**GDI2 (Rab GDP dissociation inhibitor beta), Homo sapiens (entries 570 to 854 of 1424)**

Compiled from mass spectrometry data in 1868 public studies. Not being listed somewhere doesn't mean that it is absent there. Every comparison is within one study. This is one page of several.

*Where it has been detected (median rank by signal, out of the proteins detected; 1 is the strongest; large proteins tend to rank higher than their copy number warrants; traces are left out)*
* osteosarcoma cells: no. 310 of 7100 (1 study)
* mobilized peripheral blood CD34+ cells: no. 340 of 8300 (1 study)
* pancreatic stroma: no. 170 of 2000 (1 study)
* HGEK-16 gingival keratinocytes (Homo sapiens with Aggregatibacter actinomycetemcomitans): no. 220 of 3300 (1 study)
* olfactory bulb: no. 210 of 3000 (2 studies, 150 to 260)
* hepatocyte-like cells: no. 220 of 3300 (1 study)
* colon organoids: no. 220 of 3300 (3 studies, 140 to 280)
* HFFF-TERT fibroblasts (Homo sapiens with Human betaherpesvirus 5): no. 320 of 7000 (2 studies, 170 to 460)
* RC-K8 cells: no. 340 of 7800 (1 study)
* HCT116 cells: no. 270 of 5100 (34 studies, middle half 220 to 390)
* bone marrow stromal stem cells: no. 230 of 3700 (1 study)
* oral squamous cell carcinoma: no. 260 of 4600 (1 study)
* head and neck squamous cell carcinoma tumor: no. 360 of 9200 (1 study)
* bronchial epithelial cells: no. 230 of 3700 (3 studies, 200 to 240)
* skin epidermis: no. 59 of 240 (1 study)
* Huh-7 Lunet cells: no. 200 of 2700 (1 study)
* brainstem: no. 240 of 4000 (1 study)
* epidermis of skin equivalent: no. 230 of 3700 (1 study)
* SNU-C5 cells (Homo sapiens with Escherichia coli): no. 370 of 9100 (1 study)
* dorsolateral prefrontal cortex: no. 210 of 2800 (1 study)
* ERα-CALUX cells: no. 270 of 4700 (1 study)
* right atrium: no. 280 of 5200 (2 studies, 260 to 300)
* MelJuSo cells: no. 280 of 5000 (2 studies, 170 to 380)
* kidney cortex: no. 220 of 3100 (3 studies, 130 to 260)
* ileal surface epithelium: no. 130 of 1100 (1 study)
* vertebra: no. 300 of 5700 (1 study)
* thyroid gland: no. 250 of 4000 (3 studies, 100 to 360)
* HGEK-16 gingival keratinocytes (Homo sapiens with Aggregatibacter aphrophilus): no. 230 of 3300 (1 study)
* breast: no. 190 of 2300 (6 studies, 110 to 250)
* DAOY cells: no. 300 of 5900 (2 studies, 280 to 330)
* pancreatic ductal adenocarcinoma cells: no. 150 of 1400 (1 study)
* cortical plate: no. 200 of 2600 (1 study)
* NB4 cells: no. 280 of 4900 (2 studies, 230 to 320)
* hepatocyte spheroids: no. 220 of 3200 (3 studies, 180 to 410)
* parietal cortex: no. 240 of 3700 (1 study)
* P12-ICHIKAWA cells: no. 230 of 3300 (1 study)
* SNU-C5 cells: no. 360 of 8000 (1 study)
* glomerulus: no. 160 of 1600 (6 studies, 91 to 180)
* bone marrow mesenchymal stem cells: no. 250 of 4000 (3 studies, 210 to 320)
* fibroblastic foci: no. 180 of 2000 (2 studies, 150 to 200)
* mural thrombus: no. 170 of 1700 (1 study)
* HD-MB03 cells: no. 260 of 4300 (2 studies, 260 to 270)
* prostate: no. 200 of 2500 (5 studies, 170 to 400)
* medial ganglionic eminence: no. 110 of 760 (1 study)
* low-grade serous ovarian cancer cells: no. 230 of 3400 (1 study)
* blood: no. 120 of 950 (3 studies, 62 to 290)
* Expi293F cells: no. 240 of 3400 (1 study)
* LNCaP AI cells: no. 330 of 6700 (1 study)
* visceral adipose tissue: no. 190 of 2300 (3 studies, 140 to 240)
* RD cells: no. 360 of 7700 (2 studies, 290 to 430)
* alveolar type 2 epithelial cells: no. 210 of 2600 (1 study)
* exocrine pancreas parenchyma: no. 200 of 2500 (1 study)
* seminal plasma: no. 88 of 460 (2 studies, 87 to 89)
* gastric tumor tissue immune cells: no. 170 of 1600 (1 study)
* amnion: no. 190 of 2100 (1 study)
* trophoblast stem cells: no. 300 of 5200 (2 studies, 200 to 390)
* cytotrophoblast progenitor cells: no. 220 of 2900 (1 study)
* colorectal adenoma: no. 300 of 5200 (2 studies, 190 to 410)
* SQ20B cells: no. 240 of 3200 (1 study)
* PLB-985 cells: no. 320 of 5900 (1 study)
* esophageal epithelium: no. 210 of 2500 (1 study)
* 1BR3-hTERT cells: no. 360 of 7400 (1 study)
* iPSC-derived cardiac cells: no. 350 of 6800 (1 study)
* skin: no. 180 of 1800 (16 studies, middle half 140 to 270)
* tear fluid: no. 190 of 2100 (8 studies, middle half 160 to 200)
* MCF10A cells: no. 240 of 3400 (11 studies, middle half 180 to 270)
* diffuse intrinsic pontine glioma cells: no. 210 of 2600 (1 study)
* cardiac organoids: no. 300 of 5200 (2 studies, 300 to 310)
* imBMEP-A cells: no. 250 of 3500 (1 study)
* PANC-1 and stellate cell co-culture: no. 200 of 2200 (1 study)
* vertebral bone marrow: no. 120 of 760 (1 study)
* glioblastoma tumor: no. 240 of 3100 (1 study)
* left atrium: no. 310 of 5300 (1 study)
* LP-1 cells: no. 380 of 8100 (1 study)
* Huh7 cells: no. 340 of 6500 (14 studies, middle half 260 to 520)
* esophagus: no. 220 of 2800 (6 studies, 150 to 280)
* tear fluid and conjunctival cells: no. 140 of 1100 (1 study)
* subplate: no. 120 of 830 (1 study)
* primary hepatocytes: no. 300 of 4900 (3 studies, 300 to 320)
* urinary bladder: no. 240 of 3100 (2 studies, 150 to 320)
* IGROV1 cells: no. 310 of 5200 (1 study)
* OMM2.5 cells: no. 250 of 3400 (1 study)
* dorsal subventricular zone: no. 120 of 770 (1 study)
* HCC38 cells: no. 130 of 960 (1 study)
* pluripotent stem cells: no. 320 of 5600 (1 study)
* NCI-H1650 cells: no. 250 of 3300 (1 study)
* brainstem organoids: no. 240 of 3000 (1 study)
* frontal cortex: no. 260 of 3500 (6 studies, 54 to 340)
* NBL-S cells: no. 270 of 3900 (1 study)
* double-positive cells: no. 330 of 5800 (1 study)
* H226 cells: no. 240 of 3100 (1 study)
* AMO-1 cells: no. 270 of 3900 (2 studies, 110 to 440)
* bone marrow mesenchymal stromal cells: no. 300 of 4800 (2 studies, 74 to 530)
* epithelial cells: no. 230 of 2900 (1 study)
* HGEK-16 gingival keratinocytes: no. 240 of 3100 (1 study)
* alveoli: no. 160 of 1400 (1 study)
* pancreatic neuroendocrine neoplasm: no. 370 of 7000 (1 study)
* naive pluripotent stem cells: no. 290 of 4300 (1 study)
* lung adenocarcinoma cells: no. 330 of 5600 (3 studies, 190 to 3600)
* KURAMOCHI cells: no. 310 of 5100 (1 study)
* tumor-associated macrophages: no. 300 of 4700 (2 studies, 70 to 530)
* sputum: no. 140 of 960 (5 studies, 72 to 290)
* white blood cells: no. 200 of 2100 (2 studies, 190 to 210)
* cerebellar white matter: no. 130 of 890 (1 study)
* cerebellum: no. 270 of 3700 (5 studies, 140 to 570)
* placenta: no. 180 of 1600 (3 studies, 75 to 360)
* duodenum: no. 160 of 1300 (2 studies, 150 to 170)
* HCA2 fibroblasts: no. 200 of 2000 (1 study)
* MUTZ-3 cells: no. 290 of 4200 (1 study)
* HEK293A cells: no. 300 of 4400 (1 study)
* HK-2 cells (Homo sapiens with Severe acute respiratory syndrome coronavirus 2): no. 290 of 4300 (1 study)
* KM12 cells: no. 330 of 5500 (2 studies, 120 to 550)
* peripheral nerve: no. 95 of 450 (1 study)
* cervix: no. 96 of 460 (1 study)
* epidermis: no. 170 of 1400 (6 studies, 74 to 220)
* sonicate fluid: no. 200 of 1900 (2 studies, 170 to 220)
* Hs 578T cells: no. 340 of 5600 (2 studies, 68 to 610)
* hepatocytes: no. 270 of 3500 (7 studies, 180 to 560)
* spinal cord: no. 130 of 820 (1 study)
* white matter: no. 200 of 2000 (6 studies, 74 to 380)
* glomeruli: no. 160 of 1200 (4 studies, 130 to 180)
* pelvis: no. 340 of 5400 (1 study)
* premotor cortex: no. 280 of 3700 (1 study)
* pericytes: no. 370 of 6500 (1 study)
* epiretinal membrane: no. 160 of 1200 (1 study)
* infected red blood cells (Plasmodium falciparum with Homo sapiens): no. 200 of 1900 (1 study)
* LX-2 cells: no. 400 of 7300 (2 studies, 260 to 530)
* leukocytes: no. 140 of 880 (1 study)
* MSTO-211H spheroids: no. 89 of 360 (1 study)
* lateral ganglionic eminence: no. 130 of 770 (1 study)
* olfactory mucosa: no. 270 of 3300 (1 study)
* epidermal keratinocytes: no. 250 of 2900 (3 studies, 150 to 640)
* tubulointerstitium: no. 170 of 1300 (1 study)
* nasal epithelium ALI culture: no. 310 of 4300 (1 study)
* Caki-2 cells: no. 220 of 2100 (2 studies, 180 to 250)
* kidney: no. 250 of 2700 (10 studies, middle half 210 to 330)
* SU.86.86 cells: no. 420 of 7900 (1 study)
* glioblastoma: no. 280 of 3400 (8 studies, middle half 200 to 310)
* NCI-H660 cells: no. 460 of 9500 (1 study)
* SiHa cells: no. 180 of 1400 (1 study)
* striatum: no. 140 of 840 (1 study)
* semen: no. 170 of 1300 (2 studies, 140 to 200)
* iPSC-derived endothelial cells: no. 390 of 6700 (1 study)
* middle temporal gyrus: no. 270 of 3200 (1 study)
* iPSC-derived astrocytes: no. 400 of 6800 (4 studies, 240 to 520)
* NCI-H23 cells: no. 360 of 5400 (2 studies, 320 to 390)
* HL-60 cells: no. 330 of 4600 (6 studies, 130 to 2000)
* HSMM-C3 cells: no. 310 of 4100 (1 study)
* sensorimotor cortex: no. 280 of 3200 (1 study)
* medulloblastoma tumor: no. 440 of 8300 (1 study)
* CA1 region of hippocampus: no. 360 of 5300 (1 study)
* perirhinal cortex: no. 340 of 4900 (1 study)
* SaOS-2 cells: no. 360 of 5400 (2 studies, 350 to 370)
* RMG-1 cells: no. 250 of 2500 (1 study)
* nasal epithelium ALI culture (Homo sapiens with Severe acute respiratory syndrome coronavirus 2): no. 320 of 4300 (1 study)
* placental villi (Homo sapiens with Zika virus): no. 280 of 3200 (1 study)
* carotid artery: no. 170 of 1200 (2 studies, 120 to 230)
* small intestine epithelium: no. 150 of 890 (1 study)
* rectal cancer: no. 320 of 4000 (1 study)
* hippocampus: no. 320 of 4100 (4 studies, 210 to 380)
* ascending colon: no. 240 of 2300 (1 study)
* adipose-derived stem cells: no. 280 of 3100 (1 study)
* terminal ileum: no. 200 of 1500 (1 study)
* bronchoalveolar lavage fluid: no. 220 of 1800 (5 studies, 100 to 680)
* RERF-LC-KJ cells: no. 290 of 3300 (1 study)
* saliva: no. 140 of 750 (12 studies, middle half 120 to 170)
* PC-3 and PC-3M cells: no. 260 of 2600 (1 study)
* proximal colon: no. 200 of 1600 (1 study)
* JHOC-5 cells: no. 430 of 6900 (2 studies, 330 to 530)
* Huh7 cells (Homo sapiens with SARS coronavirus): no. 420 of 6500 (1 study)
* BE(2)-C cells: no. 380 of 5400 (2 studies, 170 to 590)
* DLD-1 cells: no. 320 of 3800 (9 studies, middle half 230 to 350)
* THP-1 macrophages (Homo sapiens with Vaccinia virus): no. 440 of 7200 (1 study)
* OKF6/TERT1 cells: no. 340 of 4100 (1 study)
* dermis: no. 250 of 2300 (3 studies, 170 to 290)
* distal colon: no. 210 of 1600 (1 study)
* amygdala: no. 220 of 1700 (1 study)
* Calu-3 cells: no. 460 of 7400 (2 studies, 340 to 580)
* skeletal muscle organoids: no. 160 of 920 (1 study)
* sperm: no. 270 of 2600 (9 studies, middle half 220 to 340)
* HPDE cells: no. 270 of 2500 (1 study)
* temporal cortex: no. 370 of 4800 (2 studies, 280 to 460)
* cortical neurons: no. 250 of 2200 (1 study)
* metastatic tumor: no. 250 of 2100 (1 study)
* sural nerve: no. 160 of 920 (1 study)
* breast milk: no. 120 of 460 (1 study)
* pericytes (Homo sapiens with Human immunodeficiency virus 1 with Severe acute respiratory syndrome coronavirus 2): no. 440 of 6500 (1 study)
* lens: no. 160 of 880 (2 studies, 78 to 240)
* dermal interstitial fluid: no. 200 of 1300 (1 study)
* arterial media: no. 140 of 670 (1 study)
* KYSE-270 cells: no. 500 of 8300 (1 study)
* gingiva: no. 210 of 1400 (1 study)
* gastric tumor tissue: no. 210 of 1500 (1 study)
* cerebral cortex: no. 370 of 4600 (6 studies, 170 to 600)
* seminal vesicle: no. 240 of 1800 (1 study)
* AML cells: no. 430 of 6000 (3 studies, 160 to 590)
* anus: no. 280 of 2600 (1 study)
* femoral artery: no. 330 of 3600 (1 study)
* OSU-CLL cells: no. 160 of 840 (1 study)
* placental villi: no. 320 of 3200 (1 study)
* fibroblasts (Homo sapiens with Human betaherpesvirus 5): no. 470 of 6900 (1 study)
* OV81.2 cells: no. 480 of 7200 (1 study)
* tumor: no. 450 of 6200 (1 study)
* interventricular septum: no. 420 of 5400 (1 study)
* myotubes: no. 280 of 2500 (3 studies, 82 to 370)
* pericytes (Homo sapiens with Severe acute respiratory syndrome coronavirus 2): no. 460 of 6500 (1 study)
* nasal secretions: no. 210 of 1400 (1 study)
* UMRC-2 cells: no. 280 of 2400 (1 study)
* neurons: no. 440 of 5800 (1 study)
* melanoma: no. 500 of 7300 (3 studies, 180 to 540)
* ACH-3P cells: no. 300 of 2600 (1 study)
* BT12 cells: no. 290 of 2400 (1 study)
* JJN-3 cells: no. 540 of 8400 (1 study)
* ovary: no. 360 of 3600 (2 studies, 330 to 380)
* SCC61 cells: no. 340 of 3300 (1 study)
* intestinal organoids: no. 200 of 1200 (2 studies, 110 to 300)
* decidua: no. 260 of 1900 (1 study)
* skin tumor: no. 350 of 3500 (2 studies, 110 to 600)
* wound fluid: no. 160 of 750 (1 study)
* MDA-MB-436 cells: no. 240 of 1600 (1 study)
* kidney organoids: no. 370 of 3800 (2 studies, 320 to 430)
* lymph node: no. 270 of 2000 (1 study)
* carotid atherosclerotic plaque: no. 330 of 3000 (2 studies, 110 to 560)
* valve interstitial cells: no. 530 of 7600 (1 study)
* umbilical artery: no. 140 of 500 (1 study)
* left ventricle myocardium: no. 320 of 2700 (3 studies, 140 to 500)
* ABC-1 cells: no. 360 of 3300 (1 study)
* BeWo b30 cells: no. 400 of 4000 (1 study)
* proximal tubular epithelial cells: no. 500 of 6400 (1 study)
* mammary gland: no. 200 of 950 (1 study)
* skeletal muscle fibers: no. 290 of 2200 (7 studies, 260 to 740)
* vestibular schwannoma: no. 150 of 530 (1 study)
* H460 cells: no. 440 of 4800 (2 studies, 160 to 730)
* mesangial cells: no. 530 of 6800 (1 study)
* spleen: no. 370 of 3200 (1 study)
* dentate gyrus: no. 450 of 4900 (1 study)
* jaw bone: no. 89 of 190 (1 study)
* IMR-90 cells: no. 570 of 7500 (1 study)
* lung alveoli: no. 270 of 1700 (1 study)
* inner limiting membrane: no. 170 of 670 (1 study)
* gastric tumor stroma: no. 260 of 1500 (1 study)
* differentiated neurons: no. 380 of 3200 (1 study)
* prefrontal cortex: no. 270 of 1600 (3 studies, 170 to 430)
* RT-112 cells: no. 340 of 2600 (2 studies, 91 to 590)
* induced hepatocytes: no. 520 of 5900 (1 study)
* saliva (microbial community with Homo sapiens): no. 230 of 1100 (1 study)
* trigeminal ganglion: no. 320 of 2300 (1 study)
* muscle-tendon tissue: no. 370 of 3000 (1 study)
* appendix: no. 310 of 2000 (1 study)
* left ventricle: no. 480 of 5000 (5 studies, 240 to 700)
* cancer cell lines: no. 570 of 6900 (2 studies, 200 to 940)
* mature scar: no. 260 of 1400 (1 study)
* OVCAR-3 cells: no. 590 of 7300 (3 studies, 260 to 1900)
* type 2 skeletal muscle fibers: no. 300 of 1900 (1 study)
* skeletal muscle: no. 320 of 2100 (17 studies, middle half 280 to 370)
* meninges: no. 370 of 2800 (2 studies, 170 to 560)
* limbal epithelial stem cells: no. 450 of 4100 (1 study)
* HepaRG cells: no. 330 of 2200 (3 studies)
* menstrual blood-derived mesenchymal stem cells: no. 250 of 1300 (1 study)
* breast lobules: no. 210 of 900 (1 study)
* RH36 cells: no. 460 of 4300 (1 study)
* temporal artery: no. 460 of 4200 (1 study)
* HK-2 cells: no. 480 of 4600 (2 studies, 140 to 830)
* NIH:OVCAR-3 cells: no. 500 of 4900 (1 study)
* Huh7 cells (Homo sapiens with MERS coronavirus): no. 600 of 6900 (1 study)
* outer annulus fibrosus: no. 280 of 1500 (1 study)
* NCI-H292 cells: no. 330 of 2000 (1 study)
* lymph node perfusate: no. 280 of 1500 (1 study)
* sweat: no. 230 of 920 (2 studies, 220 to 230)
* myocardium: no. 400 of 2800 (1 study)
* uterosacral ligament: no. 220 of 870 (1 study)
* oral squamous cell carcinoma tissue: no. 310 of 1700 (1 study)
* synovial membrane: no. 630 of 7000 (1 study)
* pheochromocytoma cells: no. 450 of 3600 (1 study)
* VM-Cub-1 cells: no. 370 of 2400 (1 study)
* left atrial appendage: no. 350 of 2200 (1 study)
* H1688 cells: no. 350 of 2200 (1 study)
* vagina (microbial community with Homo sapiens): no. 170 of 520 (1 study)
* MO3.13 cells: no. 330 of 1800 (4 studies, 93 to 590)
* craniopharyngioma: no. 470 of 3600 (1 study)
* skull: no. 510 of 4200 (2 studies, 260 to 760)
* QH cells: no. 470 of 3500 (1 study)
* Huh7 cells (Homo sapiens with Zika virus): no. 330 of 1800 (1 study)
* EBC-1 cells: no. 550 of 5000 (2 studies, 380 to 730)
* kidney tubules: no. 560 of 5000 (1 study)